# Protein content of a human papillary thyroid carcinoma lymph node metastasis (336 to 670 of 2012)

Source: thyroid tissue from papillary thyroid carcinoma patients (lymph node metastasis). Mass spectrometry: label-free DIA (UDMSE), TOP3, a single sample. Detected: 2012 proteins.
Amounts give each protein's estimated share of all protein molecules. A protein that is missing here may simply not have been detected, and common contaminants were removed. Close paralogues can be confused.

336. PYGB, Glycogen phosphorylase, brain form [P11216] | 0.07%
337. ALDH9A1, 4-trimethylaminobutyraldehyde dehydrogenase [P49189] | 0.07%
338. EPHA4, Ephrin type-A receptor 4 [P54764] | 0.07%
339. SSB, Lupus La protein [P05455] | 0.07%
340. PSME2, Proteasome activator complex subunit 2 [Q9UL46] | 0.07%
341. LTA4H, Leukotriene A-4 hydrolase [P09960] | 0.069%
342. RPL8, Large ribosomal subunit protein uL2 [P62917] | 0.069%
343. NME2, Nucleoside diphosphate kinase B [P22392] | 0.069%
344. PPA1, Inorganic pyrophosphatase [Q15181] | 0.069%
345. SNRNP200, U5 small nuclear ribonucleoprotein 200 kDa helicase [O75643] | 0.069%
346. CAPZB, F-actin-capping protein subunit beta [P47756] | 0.069%
347. COL1A2, Collagen alpha-2(I) chain [P08123] | 0.068%
348. RPL18A, Large ribosomal subunit protein eL20 [Q02543] | 0.068%
349. LRPPRC, Leucine-rich PPR motif-containing protein, mitochondrial [P42704] | 0.068%
350. PRKCSH, Glucosidase 2 subunit beta [P14314] | 0.068%
351. HNRNPH2, Heterogeneous nuclear ribonucleoprotein H2 [P55795] | 0.068%
352. AHCY, Adenosylhomocysteinase [P23526] | 0.068%
353. RPS13, Small ribosomal subunit protein uS15 [P62277] | 0.067%
354. SERPINB6, Serpin B6 [P35237] | 0.067%
355. POSTN, Periostin [Q15063] | 0.067%
356. RPN2, Dolichyl-diphosphooligosaccharide--protein glycosyltransferase subunit 2 [P04844] | 0.067%
357. DSTN, Destrin [P60981] | 0.067%
358. S100A9, Protein S100-A9 [P06702] | 0.067%
359. ACAA2, 3-ketoacyl-CoA thiolase, mitochondrial [P42765] | 0.067%
360. DBI, Acyl-CoA-binding protein [P07108] | 0.067%
361. MYL9, Myosin regulatory light polypeptide 9 [P24844] | 0.067%
362. HMGB1, High mobility group protein B1 [P09429] | 0.066%
363. IDH1, Isocitrate dehydrogenase [NADP] cytoplasmic [O75874] | 0.066%
364. PSME1, Proteasome activator complex subunit 1 [Q06323] | 0.066%
365. SND1, Staphylococcal nuclease domain-containing protein 1 [Q7KZF4] | 0.066%
366. H1-3, Histone H1.3 [P16402] | 0.065%
367. EEF1B2, Elongation factor 1-beta [P24534] | 0.065%
368. RPS24, Small ribosomal subunit protein eS24 [P62847] | 0.065%
369. RPL3, Large ribosomal subunit protein uL3 [P39023] | 0.065%
370. DPYSL3, Dihydropyrimidinase-related protein 3 [Q14195] | 0.064%
371. ANXA11, Annexin A11 [P50995] | 0.064%
372. RPS5, Small ribosomal subunit protein uS7 [P46782] | 0.064%
373. GGCT, Gamma-glutamylcyclotransferase [O75223] | 0.064%
374. EEF1D, Elongation factor 1-delta [P29692] | 0.064%
375. HNRNPF, Heterogeneous nuclear ribonucleoprotein F [P52597] | 0.064%
376. TGM2, Protein-glutamine gamma-glutamyltransferase 2 [P21980] | 0.064%
377. PDGFRB, Platelet-derived growth factor receptor beta [P09619] | 0.064%
378. HBG1, Hemoglobin subunit gamma-1 [P69891] | 0.063%
379. PCBP2, Poly(rC)-binding protein 2 [Q15366] | 0.063%
380. RPL10, Large ribosomal subunit protein uL16 [P27635] | 0.063%
381. CFH, Complement factor H [P08603] | 0.063%
382. NUDT5, ADP-sugar pyrophosphatase [Q9UKK9] | 0.063%
383. RPL23A, Large ribosomal subunit protein uL23 [P62750] | 0.062%
384. TXN, Thioredoxin [P10599] | 0.062%
385. TPM4, Tropomyosin alpha-4 chain [P67936] | 0.062%
386. SERPINB1, Leukocyte elastase inhibitor [P30740] | 0.062%
387. APEX1, DNA repair nuclease/redox regulator APEX1 [P27695] | 0.062%
388. MAOA, Amine oxidase [flavin-containing] A [P21397] | 0.062%
389. RPS14, Small ribosomal subunit protein uS11 [P62263] | 0.062%
390. RPN1, Dolichyl-diphosphooligosaccharide--protein glycosyltransferase subunit 1 [P04843] | 0.062%
391. CAPZA1, F-actin-capping protein subunit alpha-1 [P52907] | 0.061%
392. PDCD4, Programmed cell death protein 4 [Q53EL6] | 0.061%
393. TLN1, Talin-1 [Q9Y490] | 0.061%
394. SERPINH1, Serpin H1 [P50454] | 0.061%
395. SH3BGRL3, SH3 domain-binding glutamic acid-rich-like protein 3 [Q9H299] | 0.06%
396. TMT1A, Thiol S-methyltransferase TMT1A [Q9H8H3] | 0.06%
397. DDOST, Dolichyl-diphosphooligosaccharide--protein glycosyltransferase 48 kDa subunit [P39656] | 0.06%
398. RHOA, Transforming protein RhoA [P61586] | 0.06%
399. SPTAN1, Spectrin alpha chain, non-erythrocytic 1 [Q13813] | 0.06%
400. RPLP2, Large ribosomal subunit protein P2 [P05387] | 0.059%
401. SRP14, Signal recognition particle 14 kDa protein [P37108] | 0.059%
402. CEP290, Centrosomal protein of 290 kDa [O15078] | 0.059%
403. MESD, LRP chaperone MESD [Q14696] | 0.059%
404. HSPA9, Stress-70 protein, mitochondrial [P38646] | 0.059%
405. VPS13C, Intermembrane lipid transfer protein VPS13C [Q709C8] | 0.059%
406. ATP5PO, ATP synthase peripheral stalk subunit OSCP, mitochondrial [P48047] | 0.059%
407. APMAP, Adipocyte plasma membrane-associated protein [Q9HDC9] | 0.059%
408. RPL10A, Large ribosomal subunit protein uL1 [P62906] | 0.059%
409. RPL11, Large ribosomal subunit protein uL5 [P62913] | 0.059%
410. CENPF, Centromere protein F [P49454] | 0.058%
411. TXNDC5, Thioredoxin domain-containing protein 5 [Q8NBS9] | 0.058%
412. ARMCX3, Armadillo repeat-containing X-linked protein 3 [Q9UH62] | 0.058%
413. IFT172, Intraflagellar transport protein 172 homolog [Q9UG01] | 0.058%
414. UGP2, UTP--glucose-1-phosphate uridylyltransferase [Q16851] | 0.058%
415. VAT1, Synaptic vesicle membrane protein VAT-1 homolog [Q99536] | 0.058%
416. IGKV3-11, Immunoglobulin kappa variable 3-11 [P04433] | 0.058%
417. FBP1, Fructose-1,6-bisphosphatase 1 [P09467] | 0.058%
418. ADH5, Alcohol dehydrogenase class-3 [P11766] | 0.058%
419. GLUD1, Glutamate dehydrogenase 1, mitochondrial [P00367] | 0.058%
420. HNRNPH3, Heterogeneous nuclear ribonucleoprotein H3 [P31942] | 0.057%
421. RPL14, Large ribosomal subunit protein eL14 [P50914] | 0.057%
422. HP1BP3, Heterochromatin protein 1-binding protein 3 [Q5SSJ5] | 0.057%
423. IGKV2-24, Immunoglobulin kappa variable 2-24 [A0A0C4DH68] | 0.057%
424. ACTR2, Actin-related protein 2 [P61160] | 0.057%
425. PSMA5, Proteasome subunit alpha type-5 [P28066] | 0.057%
426. RPL15, Large ribosomal subunit protein eL15 [P61313] | 0.056%
427. EHD2, EH domain-containing protein 2 [Q9NZN4] | 0.056%
428. RPL27A, Large ribosomal subunit protein uL15 [P46776] | 0.056%
429. DDB1, DNA damage-binding protein 1 [Q16531] | 0.056%
430. F13A1, Coagulation factor XIII A chain [P00488] | 0.056%
431. ERP29, Endoplasmic reticulum resident protein 29 [P30040] | 0.056%
432. RPL31, Large ribosomal subunit protein eL31 [P62899] | 0.056%
433. GNB1, Guanine nucleotide-binding protein G(I)/G(S)/G(T) subunit beta-1 [P62873] | 0.055%
434. ATP5MG, ATP synthase F(0) complex subunit g, mitochondrial [O75964] | 0.055%
435. LASP1, LIM and SH3 domain protein 1 [Q14847] | 0.055%
436. TUFM, Elongation factor Tu, mitochondrial [P49411] | 0.055%
437. PDCD6IP, Programmed cell death 6-interacting protein [Q8WUM4] | 0.055%
438. CANX, Calnexin [P27824] | 0.055%
439. ANXA7, Annexin A7 [P20073] | 0.055%
440. ACO2, Aconitate hydratase, mitochondrial [Q99798] | 0.055%
441. HECTD4, Probable E3 ubiquitin-protein ligase HECTD4 [Q9Y4D8] | 0.055%
442. ITIH4, Inter-alpha-trypsin inhibitor heavy chain H4 [Q14624] | 0.054%
443. RPL13, Large ribosomal subunit protein eL13 [P26373] | 0.054%
444. PSMA4, Proteasome subunit alpha type-4 [P25789] | 0.054%
445. CRYZ, Quinone oxidoreductase [Q08257] | 0.054%
446. MATR3, Matrin-3 [P43243] | 0.054%
447. PURA, Transcriptional activator protein Pur-alpha [Q00577] | 0.054%
448. ISLR, Immunoglobulin superfamily containing leucine-rich repeat protein [O14498] | 0.054%
449. TXNL1, Thioredoxin-like protein 1 [O43396] | 0.054%
450. ACADVL, Very long-chain specific acyl-CoA dehydrogenase, mitochondrial [P49748] | 0.054%
451. ASS1, Argininosuccinate synthase [P00966] | 0.054%
452. APOC3, Apolipoprotein C-III [P02656] | 0.054%
453. KCTD12, BTB/POZ domain-containing protein KCTD12 [Q96CX2] | 0.053%
454. PHB2, Prohibitin-2 [Q99623] | 0.053%
455. SSR4, Translocon-associated protein subunit delta [P51571] | 0.053%
456. LAP3, Cytosol aminopeptidase [P28838] | 0.053%
457. PSMA7, Proteasome subunit alpha type-7 [O14818] | 0.053%
458. YWHAG, 14-3-3 protein gamma [P61981] | 0.052%
459. PSMB8, Proteasome subunit beta type-8 [P28062] | 0.052%
460. BDH2, Dehydrogenase/reductase SDR family member 6 [Q9BUT1] | 0.052%
461. HMGB2, High mobility group protein B2 [P26583] | 0.052%
462. RPS15A, Small ribosomal subunit protein uS8 [P62244] | 0.052%
463. ST13, Hsc70-interacting protein [P50502] | 0.052%
464. RPS2, Small ribosomal subunit protein uS5 [P15880] | 0.051%
465. HRG, Histidine-rich glycoprotein [P04196] | 0.051%
466. SKP1, S-phase kinase-associated protein 1 [P63208] | 0.051%
467. PHB1, Prohibitin 1 [P35232] | 0.051%
468. PSMA2, Proteasome subunit alpha type-2 [P25787] | 0.05%
469. AFM, Afamin [P43652] | 0.05%
470. IGKV2-30, Immunoglobulin kappa variable 2-30 [P06310] | 0.05%
471. PFN2, Profilin-2 [P35080] | 0.049%
472. RPL24, Large ribosomal subunit protein eL24 [P83731] | 0.049%
473. ILF3, Interleukin enhancer-binding factor 3 [Q12906] | 0.049%
474. CTSZ, Cathepsin Z [Q9UBR2] | 0.049%
475. SNRPD3, Small nuclear ribonucleoprotein Sm D3 [P62318] | 0.049%
476. CBX3, Chromobox protein homolog 3 [Q13185] | 0.049%
477. SNX5, Sorting nexin-5 [Q9Y5X3] | 0.049%
478. GPX1, Glutathione peroxidase 1 [P07203] | 0.049%
479. H1-10, Histone H1.10 [Q92522] | 0.049%
480. COX5A, Cytochrome c oxidase subunit 5A, mitochondrial [P20674] | 0.049%
481. RPS12, Small ribosomal subunit protein eS12 [P25398] | 0.049%
482. CTNNA1, Catenin alpha-1 [P35221] | 0.048%
483. APRT, Adenine phosphoribosyltransferase [P07741] | 0.048%
484. RPS19, Small ribosomal subunit protein eS19 [P39019] | 0.048%
485. PSMA6, Proteasome subunit alpha type-6 [P60900] | 0.048%
486. CCT6A, T-complex protein 1 subunit zeta [P40227] | 0.048%
487. CAPN2, Calpain-2 catalytic subunit [P17655] | 0.048%
488. HNRNPA0, Heterogeneous nuclear ribonucleoprotein A0 [Q13151] | 0.048%
489. SERPINA6, Corticosteroid-binding globulin [P08185] | 0.048%
490. LGALS3, Galectin-3 [P17931] | 0.048%
491. RPS16, Small ribosomal subunit protein uS9 [P62249] | 0.047%
492. ORM1, Alpha-1-acid glycoprotein 1 [P02763] | 0.047%
493. STIP1, Stress-induced-phosphoprotein 1 [P31948] | 0.047%
494. YWHAH, 14-3-3 protein eta [Q04917] | 0.047%
495. RPL26, Large ribosomal subunit protein uL24 [P61254] | 0.047%
496. TMED10, Transmembrane emp24 domain-containing protein 10 [P49755] | 0.047%
497. PCYOX1, Prenylcysteine oxidase 1 [Q9UHG3] | 0.047%
498. CA2, Carbonic anhydrase 2 [P00918] | 0.047%
499. CALU, Calumenin [O43852] | 0.047%
500. CCT2, T-complex protein 1 subunit beta [P78371] | 0.047%
501. SPTBN1, Spectrin beta chain, non-erythrocytic 1 [Q01082] | 0.047%
502. HNRNPUL2, Heterogeneous nuclear ribonucleoprotein U-like protein 2 [Q1KMD3] | 0.047%
503. COX4I1, Cytochrome c oxidase subunit 4 isoform 1, mitochondrial [P13073] | 0.047%
504. C4A, Complement C4-A [P0C0L4] | 0.047%
505. DDAH1, N(G),N(G)-dimethylarginine dimethylaminohydrolase 1 [O94760] | 0.047%
506. RPL21, Large ribosomal subunit protein eL21 [P46778] | 0.046%
507. PPP2R1A, Serine/threonine-protein phosphatase 2A 65 kDa regulatory subunit A alpha isoform [P30153] | 0.046%
508. SUB1, Activated RNA polymerase II transcriptional coactivator p15 [P53999] | 0.046%
509. RAD23B, UV excision repair protein RAD23 homolog B [P54727] | 0.046%
510. EFHD2, EF-hand domain-containing protein D2 [Q96C19] | 0.046%
511. RPS26, Small ribosomal subunit protein eS26 [P62854] | 0.046%
512. ECH1, Delta(3,5)-Delta(2,4)-dienoyl-CoA isomerase, mitochondrial [Q13011] | 0.046%
513. HADHB, Trifunctional enzyme subunit beta, mitochondrial [P55084] | 0.046%
514. EWSR1, RNA-binding protein EWS [Q01844] | 0.046%
515. PSMB4, Proteasome subunit beta type-4 [P28070] | 0.046%
516. RPS25, Small ribosomal subunit protein eS25 [P62851] | 0.045%
517. F2, Prothrombin [P00734] | 0.045%
518. IGHV3-7, Immunoglobulin heavy variable 3-7 [P01780] | 0.045%
519. WDR87, WD repeat-containing protein 87 [Q6ZQQ6] | 0.045%
520. EIF4A2, Eukaryotic initiation factor 4A-II [Q14240] | 0.045%
521. RAB1A, Ras-related protein Rab-1A [P62820] | 0.045%
522. CPVL, Probable serine carboxypeptidase CPVL [Q9H3G5] | 0.045%
523. H1-5, Histone H1.5 [P16401] | 0.045%
524. EEF1G, Elongation factor 1-gamma [P26641] | 0.045%
525. CNN3, Calponin-3 [Q15417] | 0.045%
526. MVP, Major vault protein [Q14764] | 0.045%
527. ARPC1B, Actin-related protein 2/3 complex subunit 1B [O15143] | 0.045%
528. ERH, Enhancer of rudimentary homolog [P84090] | 0.045%
529. RPS10, Small ribosomal subunit protein eS10 [P46783] | 0.045%
530. SRI, Sorcin [P30626] | 0.045%
531. AKR7A2, Aflatoxin B1 aldehyde reductase member 2 [O43488] | 0.045%
532. PTGES3, Prostaglandin E synthase 3 [Q15185] | 0.045%
533. RTCB, RNA-splicing ligase RtcB homolog [Q9Y3I0] | 0.045%
534. SNRPD1, Small nuclear ribonucleoprotein Sm D1 [P62314] | 0.044%
535. AZGP1, Zinc-alpha-2-glycoprotein [P25311] | 0.044%
536. PPP1CB, Serine/threonine-protein phosphatase PP1-beta catalytic subunit [P62140] | 0.044%
537. LGMN, Legumain [Q99538] | 0.044%
538. HERC2, E3 ubiquitin-protein ligase HERC2 [O95714] | 0.044%
539. SNRPE, Small nuclear ribonucleoprotein E [P62304] | 0.044%
540. SERBP1, SERPINE1 mRNA-binding protein 1 [Q8NC51] | 0.044%
541. LAMA4, Laminin subunit alpha-4 [Q16363] | 0.044%
542. CAPS, Calcyphosin [Q13938] | 0.044%
543. TPT1, Translationally-controlled tumor protein [P13693] | 0.044%
544. ATP5PD, ATP synthase peripheral stalk subunit d, mitochondrial [O75947] | 0.043%
545. KIF14, Kinesin-like protein KIF14 [Q15058] | 0.043%
546. ARPC2, Actin-related protein 2/3 complex subunit 2 [O15144] | 0.043%
547. GPR179, Probable G-protein coupled receptor 179 [Q6PRD1] | 0.043%
548. SEPTIN9, Septin-9 [Q9UHD8] | 0.043%
549. DHX9, ATP-dependent RNA helicase A [Q08211] | 0.043%
550. MTPN, Myotrophin [P58546] | 0.043%
551. SOD2, Superoxide dismutase [Mn], mitochondrial [P04179] | 0.043%
552. CIRBP, Cold-inducible RNA-binding protein [Q14011] | 0.042%
553. RPS9, Small ribosomal subunit protein uS4 [P46781] | 0.042%
554. PSMB1, Proteasome subunit beta type-1 [P20618] | 0.042%
555. CFI, Complement factor I [P05156] | 0.042%
556. RPS23, Small ribosomal subunit protein uS12 [P62266] | 0.042%
557. DPT, Dermatopontin [Q07507] | 0.042%
558. CCT3, T-complex protein 1 subunit gamma [P49368] | 0.042%
559. CMPK1, UMP-CMP kinase [P30085] | 0.042%
560. CLIC3, Chloride intracellular channel protein 3 [O95833] | 0.042%
561. DYNLL2, Dynein light chain 2, cytoplasmic [Q96FJ2] | 0.041%
562. CTTN, Src substrate cortactin [Q14247] | 0.041%
563. FSCN1, Fascin [Q16658] | 0.041%
564. AK2, Adenylate kinase 2, mitochondrial [P54819] | 0.041%
565. PSMB3, Proteasome subunit beta type-3 [P49720] | 0.041%
566. GATD3, Glutamine amidotransferase-like class 1 domain-containing protein 3, mitochondrial [P0DPI2] | 0.041%
567. IGHV6-1, Immunoglobulin heavy variable 6-1 [A0A0B4J1U7] | 0.041%
568. TAF1L, Transcription initiation factor TFIID subunit 1-like [Q8IZX4] | 0.041%
569. RPL13A, Large ribosomal subunit protein uL13 [P40429] | 0.041%
570. ERO1A, ERO1-like protein alpha [Q96HE7] | 0.041%
571. PTGR1, Prostaglandin reductase 1 [Q14914] | 0.041%
572. TSTD1, Thiosulfate:glutathione sulfurtransferase [Q8NFU3] | 0.041%
573. GNB2, Guanine nucleotide-binding protein G(I)/G(S)/G(T) subunit beta-2 [P62879] | 0.041%
574. RPS17, Small ribosomal subunit protein eS17 [P08708] | 0.041%
575. PGM2, Phosphopentomutase [Q96G03] | 0.041%
576. HINT1, Adenosine 5'-monophosphoramidase HINT1 [P49773] | 0.04%
577. PSMA1, Proteasome subunit alpha type-1 [P25786] | 0.04%
578. SQOR, Sulfide:quinone oxidoreductase, mitochondrial [Q9Y6N5] | 0.04%
579. TPM3, Tropomyosin alpha-3 chain [P06753] | 0.04%
580. ARF1, ADP-ribosylation factor 1 [P84077] | 0.04%
581. SRP9, Signal recognition particle 9 kDa protein [P49458] | 0.04%
582. PFKL, ATP-dependent 6-phosphofructokinase, liver type [P17858] | 0.04%
583. ARPC3, Actin-related protein 2/3 complex subunit 3 [O15145] | 0.04%
584. UQCRC2, Cytochrome b-c1 complex subunit 2, mitochondrial [P22695] | 0.04%
585. RBP4, Retinol-binding protein 4 [P02753] | 0.04%
586. ANXA2P2, Putative annexin A2-like protein [A6NMY6] | 0.04%
587. HSPA4, Heat shock 70 kDa protein 4 [P34932] | 0.04%
588. GPX3, Glutathione peroxidase 3 [P22352] | 0.039%
589. ADK, Adenosine kinase [P55263] | 0.039%
590. PCMT1, Protein-L-isoaspartate(D-aspartate) O-methyltransferase [P22061] | 0.039%
591. DDX17, Probable ATP-dependent RNA helicase DDX17 [Q92841] | 0.039%
592. EPCAM, Epithelial cell adhesion molecule [P16422] | 0.039%
593. CAPZA2, F-actin-capping protein subunit alpha-2 [P47755] | 0.039%
594. CCT7, T-complex protein 1 subunit eta [Q99832] | 0.039%
595. RAB1B, Ras-related protein Rab-1B [Q9H0U4] | 0.039%
596. RPL28, Large ribosomal subunit protein eL28 [P46779] | 0.039%
597. DLST, Dihydrolipoyllysine-residue succinyltransferase component of 2-oxoglutarate dehydrogenase complex, mitochondrial [P36957] | 0.039%
598. SNX1, Sorting nexin-1 [Q13596] | 0.038%
599. FH, Fumarate hydratase, mitochondrial [P07954] | 0.038%
600. ECI1, Enoyl-CoA delta isomerase 1, mitochondrial [P42126] | 0.038%
601. MAPRE1, Microtubule-associated protein RP/EB family member 1 [Q15691] | 0.038%
602. NACA, Nascent polypeptide-associated complex subunit alpha, muscle-specific form [E9PAV3] | 0.038%
603. LGALS3BP, Galectin-3-binding protein [Q08380] | 0.038%
604. ALYREF, THO complex subunit 4 [Q86V81] | 0.038%
605. SERPING1, Plasma protease C1 inhibitor [P05155] | 0.038%
606. CYCS, Cytochrome c [P99999] | 0.038%
607. MYO5A, Unconventional myosin-Va [Q9Y4I1] | 0.038%
608. RPS27L, Ribosomal protein eS27-like [Q71UM5] | 0.038%
609. ILF2, Interleukin enhancer-binding factor 2 [Q12905] | 0.038%
610. SLC25A3, Solute carrier family 25 member 3 [Q00325] | 0.038%
611. DIAPH1, Protein diaphanous homolog 1 [O60610] | 0.038%
612. ARPC4, Actin-related protein 2/3 complex subunit 4 [P59998] | 0.038%
613. ALDH2, Aldehyde dehydrogenase, mitochondrial [P05091] | 0.037%
614. PFKP, ATP-dependent 6-phosphofructokinase, platelet type [Q01813] | 0.037%
615. EIF4A1, Eukaryotic initiation factor 4A-I [P60842] | 0.037%
616. GRHPR, Glyoxylate reductase/hydroxypyruvate reductase [Q9UBQ7] | 0.037%
617. RPL6, Large ribosomal subunit protein eL6 [Q02878] | 0.037%
618. CNN1, Calponin-1 [P51911] | 0.037%
619. CLEC3B, Tetranectin [P05452] | 0.037%
620. RAP1B, Ras-related protein Rap-1b [P61224] | 0.037%
621. DLD, Dihydrolipoyl dehydrogenase, mitochondrial [P09622] | 0.037%
622. DPP4, Dipeptidyl peptidase 4 [P27487] | 0.037%
623. VDAC3, Non-selective voltage-gated ion channel VDAC3 [Q9Y277] | 0.037%
624. COMT, Catechol O-methyltransferase [P21964] | 0.037%
625. CDC42, Cell division control protein 42 homolog [P60953] | 0.037%
626. HSPE1, 10 kDa heat shock protein, mitochondrial [P61604] | 0.037%
627. CAPN1, Calpain-1 catalytic subunit [P07384] | 0.037%
628. APCS, Serum amyloid P-component [P02743] | 0.037%
629. NDUFA4, Cytochrome c oxidase subunit NDUFA4 [O00483] | 0.036%
630. MACROH2A2, Core histone macro-H2A.2 [Q9P0M6] | 0.036%
631. CCT4, T-complex protein 1 subunit delta [P50991] | 0.036%
632. CTSC, Dipeptidyl peptidase 1 [P53634] | 0.036%
633. TACSTD2, Tumor-associated calcium signal transducer 2 [P09758] | 0.036%
634. RPL29, Large ribosomal subunit protein eL29 [P47914] | 0.036%
635. ATP5F1D, ATP synthase F(1) complex subunit delta, mitochondrial [P30049] | 0.036%
636. ANK2, Ankyrin-2 [Q01484] | 0.036%
637. GDI1, Rab GDP dissociation inhibitor alpha [P31150] | 0.036%
638. RPL37A, Large ribosomal subunit protein eL43 [P61513] | 0.036%
639. IGKV3D-20, Immunoglobulin kappa variable 3D-20 [A0A0C4DH25] | 0.036%
640. SCRN2, Secernin-2 [Q96FV2] | 0.036%
641. ARHGAP1, Rho GTPase-activating protein 1 [Q07960] | 0.036%
642. ERP44, Endoplasmic reticulum resident protein 44 [Q9BS26] | 0.036%
643. PSMC3, 26S proteasome regulatory subunit 6A [P17980] | 0.036%
644. LAMP1, Lysosome-associated membrane glycoprotein 1 [P11279] | 0.036%
645. PRKAR2A, cAMP-dependent protein kinase type II-alpha regulatory subunit [P13861] | 0.036%
646. CAND1, Cullin-associated NEDD8-dissociated protein 1 [Q86VP6] | 0.036%
647. MFAP4, Microfibril-associated glycoprotein 4 [P55083] | 0.035%
648. CCT5, T-complex protein 1 subunit epsilon [P48643] | 0.035%
649. SEPTIN7, Septin-7 [Q16181] | 0.035%
650. OTUB1, Ubiquitin thioesterase OTUB1 [Q96FW1] | 0.035%
651. UQCRC1, Cytochrome b-c1 complex subunit 1, mitochondrial [P31930] | 0.035%
652. CAMK2D, Calcium/calmodulin-dependent protein kinase type II subunit delta [Q13557] | 0.035%
653. SAR1B, Small COPII coat GTPase SAR1B [Q9Y6B6] | 0.035%
654. GLOD4, Glyoxalase domain-containing protein 4 [Q9HC38] | 0.035%
655. AMBP, Protein AMBP [P02760] | 0.035%
656. FAF1, FAS-associated factor 1 [Q9UNN5] | 0.035%
657. RPL34, Large ribosomal subunit protein eL34 [P49207] | 0.034%
658. RBBP9, Serine hydrolase RBBP9 [O75884] | 0.034%
659. RAC1, Ras-related C3 botulinum toxin substrate 1 [P63000] | 0.034%
660. TCP1, T-complex protein 1 subunit alpha [P17987] | 0.034%
661. GOT2, Aspartate aminotransferase, mitochondrial [P00505] | 0.034%
662. RPL36, Large ribosomal subunit protein eL36 [Q9Y3U8] | 0.034%
663. RCN2, Reticulocalbin-2 [Q14257] | 0.034%
664. G6PD, Glucose-6-phosphate 1-dehydrogenase [P11413] | 0.034%
665. IGHV1-18, Immunoglobulin heavy variable 1-18 [A0A0C4DH31] | 0.034%
666. PA2G4, Proliferation-associated protein 2G4 [Q9UQ80] | 0.034%
667. REEP5, Receptor expression-enhancing protein 5 [Q00765] | 0.034%
668. ANP32A, Acidic leucine-rich nuclear phosphoprotein 32 family member A [P39687] | 0.034%
669. COL4A1, Collagen alpha-1(IV) chain [P02462] | 0.034%
670. CS, Citrate synthase, mitochondrial [O75390] | 0.033%